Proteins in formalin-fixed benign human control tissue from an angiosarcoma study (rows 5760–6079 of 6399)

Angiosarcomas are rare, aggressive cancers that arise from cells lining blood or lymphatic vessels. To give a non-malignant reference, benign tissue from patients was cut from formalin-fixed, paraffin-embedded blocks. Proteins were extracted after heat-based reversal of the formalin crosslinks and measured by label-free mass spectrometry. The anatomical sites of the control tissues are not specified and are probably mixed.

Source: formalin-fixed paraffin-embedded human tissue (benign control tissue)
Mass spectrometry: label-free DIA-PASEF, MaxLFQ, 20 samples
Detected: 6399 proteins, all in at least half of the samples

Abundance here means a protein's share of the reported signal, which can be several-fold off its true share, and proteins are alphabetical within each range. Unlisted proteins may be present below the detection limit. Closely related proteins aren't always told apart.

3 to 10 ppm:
ABHD4
ABHD5
ABL1
ABLIM2
ACAP1
ACP5
ADGRF5
AHCYL2
AHDC1
ALG10/ALG10B
ALG3
AMFR
ANK3
ANKMY2
ANKRD13D
AP5M1
APBB2
ARHGEF15
ARHGEF37
ARID2
ARNT
ART4
ATAT1
ATG4A
ATP11B
ATP11C
ATXN1
ATXN1L
B3GNT9
B4GALT7
BET1L
BICC1
BLTP2
BRD2
BRD8
BRPF1
BSDC1
BTBD2
C9orf78
CACTIN
CALCOCO1
CAMSAP2
CASC3
CASP10
CBX7
CCDC91
CCL14
CCPG1
CD38
CDH6
CDK16
CDKN1B
CDR2L
CEP192
CEP44
CES2
CLIC3
CLIC5
CLIC6
CNTN1
CPEB4
CRADD
CRTC2
CRYBG3
CSGALNACT2
CSNK1D
CTU1
CYLD
DDX49
DDX52
DDX59
DGKZ
DHRS3
DHRS9
DICER1
DIPK2A
DMAC1
DMAC2L
DPAGT1
DPH1
DPH5
DUS2
DYM
DYNLT1
DYRK1A
ELAPOR2
EPHA2
EPHB2
ERAL1
F8A1
FADD
FADS2
FAM118A
FARP2
FAT1
FAT4
FBXO6
FBXW8
FGGY
FIG4
FILIP1
FKBP14
FLCN
FLG2
FLI1
FRMD6
GALNT5
GDE1
GFER
GLCE
GNA15
GNG10
GPAM
GPATCH11
GPN1
GPSM1
GRB10
GTPBP2
GUCY1A2
GUF1
GXYLT1
HACD4
HACL1
HBM
HDAC5
HECTD4
HEPH
HEXD
HIC1
HLA-DMA
HMGCS1
HSD11B1
HSPB2
HSPBAP1
ICMT
IGHE
IGLV6-57
IKZF1
IRAK3
IREB2
ISY1
KATNB1
KBTBD4
KEL
KHNYN
KIFAP3
KLF13
KLHDC4
KRT80
LCAT
LENG8
LIG1
LIG4
LMF1
LPCAT4
LRCH4
LRRC14
LTBP3
LYRM7
MAGED1
MAP2K7
MAP3K4
MARCO
MAZ
MBD1
MBD3
MCAT
MCRIP1
MEFV
MKNK1
MORF4L1
MOXD1
MPDZ
MPHOSPH6
MRPL2
MRPL30
MRPL32
MRPL33
MRTFB
MSTO1
MTIF3
MTMR10
NDUFAF1
NLRC4
NPR1
NR2C2AP
NRBP2
NSA2
NSMCE1
NUDT1
OBSL1
ODF2
OLFML2B
ORC5
P2RX4
PAXBP1
PCF11
PDK2
PHACTR2
PID1
PIGG
PIH1D1
PIKFYVE
PITPNC1
PITPNM1
PKD2
PLCL2
POLR1G
POLR2J/POLR2J2/POLR2J3
POLR3B
POLR3F
PPM1H
PPM1L
PREPL
PROZ
PSME3IP1
PTEN
PTPRF
QSOX2
RAF1
RASL12
RASSF5
RBBP6
RBL2
RBP5
RDH5
REPS2
RHBDD2
RICTOR
RNASE6
RNASEH2B
RNF181
ROBO1
ROR1
RPS6KA5
RPUSD2
RTF2
RUNX1
S1PR2
SCAF8
SCIN
SDE2
SEC22A
SERPINB2
SETDB1
SGK3
SGTB
SHKBP1
SIK3
SIN3B
SLC25A16
SLC25A32
SLC25A35
SLC25A52
SLC30A5
SLC37A4
SLC41A3
SLC66A2
SMC6
SMG5
SNX11
SNX13
SOWAHC
SP2
STIM2
SUMF1
SUZ12
SYDE1
SYNC
SYNRG
SYTL2
TAF4
TAF7
TAMM41
TBP
TDRKH
TFB2M
THEM4
THTPA
TMEM165
TOE1
TOR2A
TPST1
TRAF2
TRAF6
TRAPPC10
TRIP13
TRMT112
TSPYL1
TTC13
TXN2
UBTD1
URGCP
USP25
USP28
USP40
VAMP4
VAV3
VPS13D
VPS37B
VRK3
VSNL1
WDR41
WDR47
XIAP
ZBTB8OS
ZDHHC5
ZFTRAF1
ZFYVE19
ZMYM3
ZMYM4
ZMYND11
ZNF24
ZNF384
ZNF592
ZNF593
ZNF687
ZNF830
ZSWIM8
ZYG11B